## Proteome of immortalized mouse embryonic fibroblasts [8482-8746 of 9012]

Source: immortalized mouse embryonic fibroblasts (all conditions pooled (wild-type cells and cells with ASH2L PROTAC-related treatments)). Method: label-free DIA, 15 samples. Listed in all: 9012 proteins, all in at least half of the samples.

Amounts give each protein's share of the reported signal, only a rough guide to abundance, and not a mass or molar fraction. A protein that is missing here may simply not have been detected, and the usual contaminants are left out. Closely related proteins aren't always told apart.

| rank | gene | protein id | description | amount (ppm) | found in |
| --- | --- | --- | --- | --- | --- |
| 8482 | Casp8ap2 | Q9WUF3 | CASP8-associated protein 2 | 0.28 | 15/15 |
| 8483 | Pcdhga3 | Q91XY5 | Protocadherin gamma A3 | 0.28 | 15/15 |
| 8484 | Fpgt | G5E8F4 | Fucose-1-phosphate guanylyltransferase | 0.28 | 15/15 |
| 8485 | Zfp37 | P17141 | Zinc finger protein 37 | 0.27 | 15/15 |
| 8486 | Mbtps2 | Q8CHX6 | Membrane-bound transcription factor site-2 protease | 0.27 | 15/15 |
| 8487 | Dnajc12 | Q9R022 | DnaJ homolog subfamily C member 12 | 0.27 | 14/15 |
| 8488 | Pdss1 | Q33DR2 | All trans-polyprenyl-diphosphate synthase PDSS1 | 0.27 | 15/15 |
| 8489 | Snx19 | Q6P4T1 | Sorting nexin-19 | 0.27 | 15/15 |
| 8490 | Spry2 | Q9QXV8 | Protein sprouty homolog 2 | 0.27 | 15/15 |
| 8491 | Mknk2 | Q8CDB0 | MAP kinase-interacting serine/threonine-protein kinase 2 | 0.27 | 15/15 |
| 8492 | Terf1 | P70371 | Telomeric repeat-binding factor 1 | 0.27 | 15/15 |
| 8493 | Wsb2 | O54929 | WD repeat and SOCS box-containing protein 2 | 0.27 | 15/15 |
| 8494 | Kiaa0232 | Q80U59 | Uncharacterized protein KIAA0232 | 0.27 | 15/15 |
| 8495 | Pigh | Q5M9N4 | Phosphatidylinositol N-acetylglucosaminyltransferase subunit H | 0.27 | 15/15 |
| 8496 | Tnfrsf22 | Q9ER62 | Tumor necrosis factor receptor superfamily member 22 | 0.27 | 15/15 |
| 8497 | Acad10 | Q8K370 | Acyl-CoA dehydrogenase family member 10 | 0.27 | 15/15 |
| 8498 | Afmid | Q8K4H1 | Kynurenine formamidase | 0.27 | 12/15 |
| 8499 | Il13ra1 | O09030 | Interleukin-13 receptor subunit alpha-1 | 0.27 | 15/15 |
| 8500 | Ccdc85c | E9Q6B2 | Coiled-coil domain-containing protein 85C | 0.26 | 12/15 |
| 8501 | Sh3bp5 | Q9Z131 | SH3 domain-binding protein 5 | 0.26 | 15/15 |
| 8502 | Klf4 | Q60793 | Krueppel-like factor 4 | 0.26 | 15/15 |
| 8503 | Eif1 | P48024 | Eukaryotic translation initiation factor 1 | 0.26 | 13/15 |
| 8504 | Thsd1 | Q9JM61 | Thrombospondin type-1 domain-containing protein 1 | 0.26 | 13/15 |
| 8505 | Fbxl2 | Q8BH16 | F-box/LRR-repeat protein 2 | 0.26 | 15/15 |
| 8506 | Alyreffm1 | A0A087WNP0 | Aly/REF export factor family member 1 | 0.26 | 8/15 |
| 8507 | Lrig2 | Q52KR2 | Leucine-rich repeats and immunoglobulin-like domains protein 2 | 0.26 | 15/15 |
| 8508 | Pprc1 | Q6NZN1 | Peroxisome proliferator-activated receptor gamma coactivator-related protein 1 | 0.26 | 15/15 |
| 8509 | Sp4 | Q62445 | Transcription factor Sp4 | 0.25 | 14/15 |
| 8510 | Nos1ap | Q9D3A8 | Carboxyl-terminal PDZ ligand of neuronal nitric oxide synthase protein | 0.25 | 15/15 |
| 8511 | Znf260 | Q62513 | Zinc finger protein 260 | 0.25 | 15/15 |
| 8512 | Rin2 | Q9D684 | Ras and Rab interactor 2 | 0.25 | 15/15 |
| 8513 | Larp1b | F6U5V1 | La ribonucleoprotein 1B | 0.25 | 15/15 |
| 8514 | Zfp758 | E9QAA1 | Zinc finger protein 758 | 0.25 | 14/15 |
| 8515 | Lpar6 | Q8BMC0 | Lysophosphatidic acid receptor 6 | 0.25 | 15/15 |
| 8516 | Ubox5 | Q925F4 | RING finger protein 37 | 0.25 | 14/15 |
| 8517 | Gabbr1 | Q9WV18 | Gamma-aminobutyric acid type B receptor subunit 1 | 0.25 | 10/15 |
| 8518 | Tm7sf2 | Q71KT5 | Delta(14)-sterol reductase TM7SF2 | 0.25 | 15/15 |
| 8519 | Hivep1 | Q03172 | Zinc finger protein 40 | 0.25 | 15/15 |
| 8520 | Ephb6 | O08644 | Ephrin type-B receptor 6 | 0.25 | 15/15 |
| 8521 | Spata2 | Q8K004 | Spermatogenesis-associated protein 2 | 0.25 | 15/15 |
| 8522 | Sytl4 | Q9R0Q1 | Synaptotagmin-like protein 4 | 0.25 | 15/15 |
| 8523 | Tbx4 | P70325 | T-box transcription factor TBX4 | 0.25 | 14/15 |
| 8524 | Cgas | Q8C6L5 | Cyclic GMP-AMP synthase | 0.25 | 9/15 |
| 8525 | Paxx | Q8K0Y7 | Protein PAXX | 0.25 | 11/15 |
| 8526 | Otud1 | Q9CUB6 | OTU domain-containing protein 1 | 0.25 | 15/15 |
| 8527 | Cdc7 | Q9Z0H0 | Cell division cycle 7-related protein kinase | 0.24 | 15/15 |
| 8528 | Spindoc | Q05AH6 | Spindlin interactor and repressor of chromatin-binding protein | 0.24 | 15/15 |
| 8529 | Slc25a28 | Q8R0Z5 | Mitoferrin-2 | 0.24 | 15/15 |
| 8530 | Mapkapk5 | O54992 | MAP kinase-activated protein kinase 5 | 0.24 | 15/15 |
| 8531 | Neurl2 | Q9D0S4 | Neuralized-like protein 2 | 0.24 | 15/15 |
| 8532 | Ppp1r13b | Q62415 | Apoptosis-stimulating of p53 protein 1 | 0.24 | 15/15 |
| 8533 | Setd1b | Q8CFT2 | Histone-lysine N-methyltransferase SETD1B | 0.24 | 15/15 |
| 8534 | Fancb | Q5XJY6 | Fanconi anemia group B protein homolog | 0.24 | 15/15 |
| 8535 | Msh3 | P13705 | DNA mismatch repair protein Msh3 | 0.24 | 15/15 |
| 8536 | Asb1 | Q9WV74 | Ankyrin repeat and SOCS box protein 1 | 0.24 | 14/15 |
| 8537 | Mtnap1 | Q6PIX9 | Mitochondrial nucleoid-associated protein 1 | 0.24 | 15/15 |
| 8538 | Kctd18 | E0CZ26 | Potassium channel tetramerisation domain containing 18 | 0.24 | 15/15 |
| 8539 | C1qtnf6 | Q6IR41 | Complement C1q tumor necrosis factor-related protein 6 | 0.24 | 13/15 |
| 8540 | Tspyl4 | Q8VD63 | Testis-specific Y-encoded-like protein 4 | 0.24 | 14/15 |
| 8541 | Cenatac | Q4VA36 | Centrosomal AT-AC splicing factor | 0.24 | 15/15 |
| 8542 | Nr1h2 | Q60644 | Oxysterols receptor LXR-beta | 0.24 | 15/15 |
| 8543 | Nek8 | Q91ZR4 | Serine/threonine-protein kinase Nek8 | 0.24 | 15/15 |
| 8544 | Bdp1 | Q571C7 | Transcription factor TFIIIB component B'' homolog | 0.24 | 15/15 |
| 8545 | Abcc10 | Q8R4P9 | ATP-binding cassette sub-family C member 10 | 0.24 | 15/15 |
| 8546 | Znf524 | Q9D0B1 | Zinc finger protein 524 | 0.24 | 15/15 |
| 8547 | Fgfrl1 | Q91V87 | Fibroblast growth factor receptor-like 1 | 0.24 | 12/15 |
| 8548 | Galnt11 | Q921L8 | Polypeptide N-acetylgalactosaminyltransferase 11 | 0.23 | 15/15 |
| 8549 | Tfap2a | P34056 | Transcription factor AP-2-alpha | 0.23 | 15/15 |
| 8550 | Ski | Q60698 | Ski oncogene | 0.23 | 15/15 |
| 8551 | Spidr | Q8BGX7 | DNA repair-scaffolding protein | 0.23 | 15/15 |
| 8552 | Znf496 | Q5SXI5 | Zinc finger protein 496 | 0.23 | 15/15 |
| 8553 | Smpdl3b | P58242 | Acid sphingomyelinase-like phosphodiesterase 3b | 0.23 | 15/15 |
| 8554 | Msantd4 | Q91YU3 | Myb/SANT-like DNA-binding domain-containing protein 4 | 0.23 | 15/15 |
| 8555 | Fbxw5 | Q9QXW2 | F-box/WD repeat-containing protein 5 | 0.23 | 15/15 |
| 8556 | Atg4c | Q811C2 | Cysteine protease ATG4C | 0.23 | 15/15 |
| 8557 | Hbp1 | Q8R316 | HMG box-containing protein 1 | 0.23 | 15/15 |
| 8558 | Znf185 | Q62394 | Zinc finger protein 185 | 0.23 | 15/15 |
| 8559 | Zfp334 | A2A4U6 | Zinc finger protein 334 | 0.23 | 15/15 |
| 8560 | Foxred2 | Q3USW5 | FAD-dependent oxidoreductase domain-containing protein 2 | 0.23 | 9/15 |
| 8561 | Ip6k2 | Q80V72 | Inositol hexakisphosphate kinase 2 | 0.22 | 15/15 |
| 8562 | Klf16 | P58334 | Krueppel-like factor 16 | 0.22 | 15/15 |
| 8563 | Trmt13 | Q8BYH3 | tRNA:m(4)X modification enzyme TRM13 homolog | 0.22 | 15/15 |
| 8564 | Snx25 | Q3ZT31 | Sorting nexin-25 | 0.22 | 15/15 |
| 8565 | Prelid1 | Q8R107 | PRELI domain-containing protein 1, mitochondrial | 0.22 | 15/15 |
| 8566 | Rab29 | Q91YQ1 | Ras-related protein Rab-7L1 | 0.22 | 10/15 |
| 8567 | Pias3 | O54714 | E3 SUMO-protein ligase PIAS3 | 0.22 | 15/15 |
| 8568 | Btg3 | P50615 | Protein BTG3 | 0.22 | 15/15 |
| 8569 | Slc45a4 | Q0P5V9 | Solute carrier family 45 member 4 | 0.22 | 15/15 |
| 8570 | Arnt2 | Q61324 | Aryl hydrocarbon receptor nuclear translocator 2 | 0.22 | 15/15 |
| 8571 | Tlnrd1 | Q9ERE8 | Talin rod domain-containing protein 1 | 0.22 | 14/15 |
| 8572 | Aff3 | P51827 | AF4/FMR2 family member 3 | 0.22 | 15/15 |
| 8573 | B4galt3 | Q91YY2 | Beta-1,4-galactosyltransferase 3 | 0.22 | 15/15 |
| 8574 | Zmat1 | Q3V0C1 | Zinc finger matrin-type protein 1 | 0.22 | 15/15 |
| 8575 | 2610008E11Rik | G3X964 | RIKEN cDNA 2610008E11 gene | 0.22 | 14/15 |
| 8576 | Zfp62 | Q8C827 | Zinc finger protein 62 | 0.21 | 15/15 |
| 8577 | Usp37 | Q8C0R0 | Ubiquitin carboxyl-terminal hydrolase 37 | 0.21 | 15/15 |
| 8578 | Casp2 | P29594 | Caspase-2 | 0.21 | 15/15 |
| 8579 | Ctdspl | P58465 | CTD small phosphatase-like protein | 0.21 | 13/15 |
| 8580 | Spop | Q6ZWS8 | Speckle-type POZ protein | 0.21 | 14/15 |
| 8581 | Ell2 | Q3UKU1 | RNA polymerase II elongation factor ELL2 | 0.21 | 15/15 |
| 8582 | Gda | Q9R111 | Guanine deaminase | 0.21 | 14/15 |
| 8583 | Amer1 | Q7TS75 | APC membrane recruitment protein 1 | 0.21 | 15/15 |
| 8584 | Pdzrn3 | Q69ZS0 | E3 ubiquitin-protein ligase PDZRN3 | 0.21 | 15/15 |
| 8585 | Hmgxb3 | Q6AXF8 | HMG box domain containing 3 | 0.21 | 15/15 |
| 8586 | Zdhhc12 | Q8VC90 | Palmitoyltransferase ZDHHC12 | 0.21 | 13/15 |
| 8587 | Setdb2 | Q8C267 | Histone-lysine N-methyltransferase SETDB2 | 0.21 | 15/15 |
| 8588 | PcgF3 | Q8BTQ0 | Polycomb group RING finger protein 3 | 0.21 | 15/15 |
| 8589 | Tmem131l | Q3U3D7 | Transmembrane protein 131-like | 0.21 | 15/15 |
| 8590 | Slc36a1 | Q8K4D3 | Proton-coupled amino acid transporter 1 | 0.21 | 15/15 |
| 8591 | Shf | Q8CG80 | SH2 domain-containing adapter protein F | 0.2 | 14/15 |
| 8592 | Slc37a2 | Q9WU81 | Glucose-6-phosphate exchanger SLC37A2 | 0.2 | 15/15 |
| 8593 | Cpap | Q569L8 | Centrosomal P4.1-associated protein | 0.2 | 14/15 |
| 8594 | Znf526 | Q8BI66 | Zinc finger protein 526 | 0.2 | 12/15 |
| 8595 | Lmln | Q8BMN4 | Leishmanolysin-like peptidase | 0.2 | 12/15 |
| 8596 | Bard1 | O70445 | BRCA1-associated RING domain protein 1 | 0.2 | 15/15 |
| 8597 | Jph1 | Q9ET80 | Junctophilin-1 | 0.2 | 15/15 |
| 8598 | Slc17a5 | Q8BN82 | Sialin | 0.2 | 15/15 |
| 8599 | Pros1 | Q08761 | Vitamin K-dependent protein S | 0.2 | 15/15 |
| 8600 | Faap20 | Q3UN58 | Fanconi anemia core complex-associated protein 20 | 0.2 | 14/15 |
| 8601 | Fibin | Q9CQS3 | Fin bud initiation factor homolog | 0.2 | 12/15 |
| 8602 | Adgrf5 | G5E8Q8 | Adhesion G protein-coupled receptor F5 | 0.2 | 14/15 |
| 8603 | Tmcc2 | Q80W04 | Transmembrane and coiled-coil domains protein 2 | 0.2 | 15/15 |
| 8604 | Zup1 | Q3T9Z9 | Zinc finger-containing ubiquitin peptidase 1 | 0.2 | 14/15 |
| 8605 | Zranb1 | Q7M760 | Ubiquitin thioesterase Zranb1 | 0.2 | 15/15 |
| 8606 | Sobp | Q0P5V2 | Sine oculis-binding protein homolog | 0.19 | 15/15 |
| 8607 | Anpep | P97449 | Aminopeptidase N | 0.19 | 13/15 |
| 8608 | Adamtsl4 | Q80T21 | ADAMTS-like protein 4 | 0.19 | 15/15 |
| 8609 | Crppa | Q5RJG7 | D-ribitol-5-phosphate cytidylyltransferase | 0.19 | 15/15 |
| 8610 | Kmt5a | Q2YDW7 | N-lysine methyltransferase KMT5A | 0.19 | 15/15 |
| 8611 | Cflar | O35732 | CASP8 and FADD-like apoptosis regulator | 0.19 | 15/15 |
| 8612 | Nin | Q61043 | Ninein | 0.19 | 15/15 |
| 8613 | Zik1 | Q80YP6 | Zinc finger protein interacting with ribonucleoprotein K | 0.19 | 14/15 |
| 8614 | Zfp275 | G3X904 | Zinc finger protein 275 | 0.19 | 15/15 |
| 8615 | Ets1 | P27577 | Protein C-ets-1 | 0.19 | 15/15 |
| 8616 | Prelid3b | Q9CYY7 | PRELI domain containing protein 3B | 0.19 | 15/15 |
| 8617 | Scn7a | B1AYL1 | Sodium channel protein type 7 subunit alpha | 0.19 | 15/15 |
| 8618 | Spring1 | Q8BTG6 | SREBP regulating gene protein | 0.19 | 15/15 |
| 8619 | Fsd1l | Q8BYN5 | FSD1-like protein | 0.19 | 14/15 |
| 8620 | Gas1 | Q01721 | Growth arrest-specific protein 1 | 0.19 | 15/15 |
| 8621 | Ntn4 | Q9JI33 | Netrin-4 | 0.19 | 15/15 |
| 8622 | Dedd | Q9Z1L3 | Death effector domain-containing protein | 0.19 | 15/15 |
| 8623 | Foxm1 | O08696 | Forkhead box protein M1 | 0.19 | 15/15 |
| 8624 | Rubcn | Q80U62 | Run domain Beclin-1-interacting and cysteine-rich domain-containing protein | 0.19 | 15/15 |
| 8625 | Smox | Q99K82 | Spermine oxidase | 0.19 | 15/15 |
| 8626 | Neil1 | Q8K4Q6 | Endonuclease 8-like 1 | 0.19 | 10/15 |
| 8627 | Katnbl1 | Q9CWJ3 | KATNB1-like protein 1 | 0.19 | 15/15 |
| 8628 | Gzf1 | Q4VBD9 | GDNF-inducible zinc finger protein 1 | 0.19 | 15/15 |
| 8629 | Xkr5 | Q5GH66 | XK-related protein 5 | 0.19 | 15/15 |
| 8630 | Bcl2l11 | O54918 | Bcl-2-like protein 11 | 0.19 | 15/15 |
| 8631 | Slc66a1 | Q8C4N4 | Lysosomal amino acid transporter 1 homolog | 0.19 | 15/15 |
| 8632 | Csrnp2 | Q8BGQ2 | Cysteine/serine-rich nuclear protein 2 | 0.19 | 15/15 |
| 8633 | Cutc | Q9D8X1 | Copper homeostasis protein cutC homolog | 0.19 | 15/15 |
| 8634 | Cramp1 | Q6PG95 | Protein cramped-like | 0.19 | 15/15 |
| 8635 | Znf521 | Q6KAS7 | Zinc finger protein 521 | 0.19 | 15/15 |
| 8636 | Mtrf1 | Q8K126 | Peptide chain release factor 1, mitochondrial | 0.18 | 15/15 |
| 8637 | Pwwp2a | Q69Z61 | PWWP domain-containing protein 2A | 0.18 | 14/15 |
| 8638 | Fam98c | E9PYD1 | Family with sequence similarity 98, member C | 0.18 | 15/15 |
| 8639 | Six5 | P70178 | Homeobox protein SIX5 | 0.18 | 15/15 |
| 8640 | Clec2d | Q91V08 | C-type lectin domain family 2 member D | 0.18 | 15/15 |
| 8641 | Smad9 | Q9JIW5 | Mothers against decapentaplegic homolog 9 | 0.18 | 15/15 |
| 8642 | Mapk11 | Q9WUI1 | Mitogen-activated protein kinase 11 | 0.18 | 15/15 |
| 8643 | Prl2c2/Prl2c3 | P04095 | Prolactin-2C2 | 0.18 | 9/15 |
| 8644 | Notch1 | Q01705 | Neurogenic locus notch homolog protein 1 | 0.18 | 15/15 |
| 8645 | Pcgf1 | Q8R023 | Polycomb group RING finger protein 1 | 0.18 | 15/15 |
| 8646 | Fignl1 | Q8BPY9 | Fidgetin-like protein 1 | 0.18 | 15/15 |
| 8647 | Armcx5 | Q3UZB0 | Armadillo repeat-containing X-linked protein 5 | 0.18 | 15/15 |
| 8648 | Azin2 | Q8BVM4 | Antizyme inhibitor 2 | 0.18 | 14/15 |
| 8649 | Nptxr | Q99J85 | Neuronal pentraxin receptor | 0.18 | 14/15 |
| 8650 | Rab20 | P35295 | Ras-related protein Rab-20 | 0.18 | 15/15 |
| 8651 | Nabp1 | Q8BGW5 | SOSS complex subunit B2 | 0.18 | 15/15 |
| 8652 | Stk36 | Q69ZM6 | Serine/threonine-protein kinase 36 | 0.18 | 15/15 |
| 8653 | Pigp | Q9JHG1 | Phosphatidylinositol N-acetylglucosaminyltransferase subunit P | 0.18 | 14/15 |
| 8654 | Kctd21 | Q3URF8 | BTB/POZ domain-containing protein KCTD21 | 0.18 | 8/15 |
| 8655 | Psmc3ip | O35047 | Homologous-pairing protein 2 homolog | 0.17 | 9/15 |
| 8656 | Ankrd10 | Q99LW0 | Ankyrin repeat domain-containing protein 10 | 0.17 | 15/15 |
| 8657 | Hps4 | Q99KG7 | BLOC-3 complex member HPS4 | 0.17 | 15/15 |
| 8658 | Trim62 | Q80V85 | E3 ubiquitin-protein ligase TRIM62 | 0.17 | 12/15 |
| 8659 | Cdk20 | Q9JHU3 | Cyclin-dependent kinase 20 | 0.17 | 15/15 |
| 8660 | Abca7 | Q91V24 | ATP-binding cassette sub-family A member 7 | 0.17 | 15/15 |
| 8661 | Ermard | E9Q048 | ER membrane associated RNA degradation | 0.17 | 15/15 |
| 8662 | Aspm | Q8CJ27 | Abnormal spindle-like microcephaly-associated protein homolog | 0.17 | 15/15 |
| 8663 | Ccdc126 | Q8BIS8 | Coiled-coil domain-containing protein 126 | 0.17 | 15/15 |
| 8664 | Cdk19 | Q8BWD8 | Cyclin-dependent kinase 19 | 0.17 | 15/15 |
| 8665 | Nudt15 | Q8BG93 | Nucleotide triphosphate diphosphatase NUDT15 | 0.17 | 15/15 |
| 8666 | Sh3bp2 | Q06649 | SH3 domain-binding protein 2 | 0.17 | 15/15 |
| 8667 | Mynn | Q99MD8 | Myoneurin | 0.17 | 15/15 |
| 8668 | Rreb1 | Q3UH06 | Ras-responsive element-binding protein 1 | 0.17 | 15/15 |
| 8669 | Pdlim3 | O70209 | PDZ and LIM domain protein 3 | 0.17 | 10/15 |
| 8670 | Xdh | Q00519 | Xanthine dehydrogenase/oxidase | 0.17 | 15/15 |
| 8671 | Sgo1 | Q9CXH7 | Shugoshin 1 | 0.17 | 12/15 |
| 8672 | Zfp715 | G3X9T1 | Zinc finger protein 715 | 0.17 | 15/15 |
| 8673 | Lcmt2 | Q8BYR1 | tRNA wybutosine-synthesizing protein 4 | 0.17 | 15/15 |
| 8674 | Rasgrp3 | Q6NZH9 | RAS, guanyl releasing protein 3 | 0.17 | 15/15 |
| 8675 | Rab36 | Q8CAM5 | Ras-related protein Rab-36 | 0.17 | 13/15 |
| 8676 | Tbc1d16 | A2ABG4 | TBC1 domain family, member 16 | 0.17 | 15/15 |
| 8677 | Ifi27l2b | Q8VC49 | Interferon alpha-inducible protein 27-like protein 2B | 0.17 | 13/15 |
| 8678 | Sema4b | Q62179 | Semaphorin-4B | 0.17 | 15/15 |
| 8679 | Ppip5k1 | A2ARP1 | Inositol hexakisphosphate and diphosphoinositol-pentakisphosphate kinase 1 | 0.17 | 15/15 |
| 8680 | Thbd | P15306 | Thrombomodulin | 0.17 | 12/15 |
| 8681 | Znhit1 | Q8R331 | Zinc finger HIT domain-containing protein 1 | 0.17 | 15/15 |
| 8682 | Gas2l3 | Q3UWW6 | GAS2-like protein 3 | 0.17 | 15/15 |
| 8683 | Pcolce2 | Q8R4W6 | Procollagen C-endopeptidase enhancer 2 | 0.16 | 15/15 |
| 8684 | Jmjd8 | Q3TA59 | JmjC domain-containing protein 8 | 0.16 | 15/15 |
| 8685 | Phlpp2 | Q8BXA7 | PH domain leucine-rich repeat-containing protein phosphatase 2 | 0.16 | 15/15 |
| 8686 | Inpp5e | Q9JII1 | Phosphatidylinositol polyphosphate 5-phosphatase type IV | 0.16 | 15/15 |
| 8687 | Josd1 | Q9DBJ6 | Josephin-1 | 0.16 | 13/15 |
| 8688 | Tspyl2 | Q7TQI8 | Testis-specific Y-encoded-like protein 2 | 0.16 | 12/15 |
| 8689 | Kcnj15 | O88932 | ATP-sensitive inward rectifier potassium channel 15 | 0.16 | 15/15 |
| 8690 | Troap | B7ZNG4 | Tastin | 0.16 | 15/15 |
| 8691 | Ankrd13b | Q5F259 | Ankyrin repeat domain-containing protein 13B | 0.16 | 15/15 |
| 8692 | Calhm5 | Q8R100 | Calcium homeostasis modulator protein 5 | 0.16 | 11/15 |
| 8693 | Msl2 | Q69ZF8 | E3 ubiquitin-protein ligase MSL2 | 0.16 | 14/15 |
| 8694 | Lats2 | Q7TSJ6 | Serine/threonine-protein kinase LATS2 | 0.16 | 15/15 |
| 8695 | Trim23 | Q8BGX0 | E3 ubiquitin-protein ligase TRIM23 | 0.16 | 15/15 |
| 8696 | Relt | Q8BX43 | Tumor necrosis factor receptor superfamily member 19L | 0.16 | 15/15 |
| 8697 | Mapk6 | Q61532 | Mitogen-activated protein kinase 6 | 0.16 | 14/15 |
| 8698 | Ulk2 | Q9QY01 | Serine/threonine-protein kinase ULK2 | 0.16 | 15/15 |
| 8699 | Zfp111 | Q9R164 | Zinc finger protein 111 | 0.16 | 11/15 |
| 8700 | Rgcc | Q9DBX1 | Regulator of cell cycle RGCC | 0.16 | 12/15 |
| 8701 | Znf146 | Q8BQN6 | Zinc finger protein OZF | 0.16 | 15/15 |
| 8702 | Nek3 | Q9R0A5 | Serine/threonine-protein kinase Nek3 | 0.16 | 15/15 |
| 8703 | Zbtb41 | Q811F1 | Zinc finger and BTB domain-containing protein 41 | 0.16 | 15/15 |
| 8704 | Nol4l | Q6DIB4 | Nucleolar protein 4-like | 0.15 | 15/15 |
| 8705 | Zfp930 | A0A1D5RM15 | Zinc finger protein 930 | 0.15 | 12/15 |
| 8706 | Mus81 | Q91ZJ0 | Structure-specific endonuclease subunit MUS81 | 0.15 | 13/15 |
| 8707 | Ccdc28a | Q8CEI3 | Coiled-coil domain containing 28A | 0.15 | 12/15 |
| 8708 | Ndst2 | P52850 | Bifunctional heparan sulfate N-deacetylase/N-sulfotransferase 2 | 0.15 | 13/15 |
| 8709 | Pfkfb1 | P70266 | 6-phosphofructo-2-kinase/fructose-2,6-bisphosphatase 1 | 0.15 | 15/15 |
| 8710 | Ccdc61 | Q3UJV1 | Centrosomal protein CCDC61 | 0.15 | 15/15 |
| 8711 | Tatdn3 | Q3U1C6 | Putative deoxyribonuclease TATDN3 | 0.15 | 14/15 |
| 8712 | Tns4 | Q8BZ33 | Tensin-4 | 0.15 | 11/15 |
| 8713 | Klhl24 | Q8BRG6 | Kelch-like protein 24 | 0.15 | 15/15 |
| 8714 | Q922C1 | Q922C1 | Uncharacterized protein C19orf44 homolog | 0.15 | 15/15 |
| 8715 | Zfp64 | Q99KE8 | Zinc finger protein 64 | 0.15 | 15/15 |
| 8716 | Fbxw7 | Q8VBV4 | F-box/WD repeat-containing protein 7 | 0.15 | 9/15 |
| 8717 | Zfp280b | Q505F4 | Zinc finger protein 280B | 0.15 | 15/15 |
| 8718 | Orai1 | Q8BWG9 | Calcium release-activated calcium channel protein 1 | 0.15 | 14/15 |
| 8719 | Slc35c2 | Q8VCX2 | Solute carrier family 35 member C2 | 0.15 | 12/15 |
| 8720 | C1ra | Q8CG16 | Complement C1r-A subcomponent | 0.15 | 15/15 |
| 8721 | Cd74 | P04441 | H-2 class II histocompatibility antigen gamma chain | 0.14 | 8/15 |
| 8722 | Sclt1 | G5E861 | Sodium channel and clathrin linker 1 | 0.14 | 15/15 |
| 8723 | Zfp960 | L7N267 | Zinc finger protein 960 | 0.14 | 15/15 |
| 8724 | Mysm1 | Q69Z66 | Deubiquitinase MYSM1 | 0.14 | 15/15 |
| 8725 | Slc25a29 | Q8BL03 | Mitochondrial basic amino acids transporter | 0.14 | 10/15 |
| 8726 | Lamb3 | Q61087 | Laminin subunit beta-3 | 0.14 | 14/15 |
| 8727 | Aox2 | Q5SGK3 | Aldehyde oxidase 2 | 0.14 | 11/15 |
| 8728 | Zbtb43 | Q9DAI4 | Zinc finger and BTB domain-containing protein 43 | 0.14 | 15/15 |
| 8729 | Rnf168 | Q80XJ2 | E3 ubiquitin-protein ligase RNF168 | 0.14 | 15/15 |
| 8730 | Map4k2 | Q61161 | Mitogen-activated protein kinase kinase kinase kinase 2 | 0.14 | 15/15 |
| 8731 | Tmc6 | Q7TN60 | Transmembrane channel-like protein 6 | 0.14 | 15/15 |
| 8732 | Med26 | Q7TN02 | Mediator of RNA polymerase II transcription subunit 26 | 0.14 | 15/15 |
| 8733 | Chst2 | Q80WV3 | Carbohydrate sulfotransferase 2 | 0.14 | 14/15 |
| 8734 | Fbxw2 | Q60584 | F-box/WD repeat-containing protein 2 | 0.14 | 15/15 |
| 8735 | Ranbp17 | Q99NF8 | Ran-binding protein 17 | 0.14 | 14/15 |
| 8736 | Bcl6 | P41183 | B-cell lymphoma 6 protein homolog | 0.14 | 15/15 |
| 8737 | Abca5 | Q8K448 | Cholesterol transporter ABCA5 | 0.14 | 9/15 |
| 8738 | Zfat | Q7TS63 | Zinc finger protein ZFAT | 0.14 | 14/15 |
| 8739 | Kdm6b | Q5NCY0 | Lysine-specific demethylase 6B | 0.14 | 15/15 |
| 8740 | Nr2f1 | Q60632 | COUP transcription factor 1 | 0.14 | 13/15 |
| 8741 | Exo1 | Q9QZ11 | Exonuclease 1 | 0.14 | 12/15 |
| 8742 | Csnk1g2 | Q8BVP5 | Casein kinase I isoform gamma-2 | 0.13 | 15/15 |
| 8743 | Ksr1 | Q61097 | Kinase suppressor of Ras 1 | 0.13 | 15/15 |
| 8744 | Aste1 | Q8BIR2 | Single-strand DNA endonuclease ASTE1 | 0.13 | 15/15 |
| 8745 | Nhs | B9EJX2 | NHS actin remodeling regulator | 0.13 | 15/15 |
| 8746 | Matn2 | O08746 | Matrilin-2 | 0.13 | 15/15 |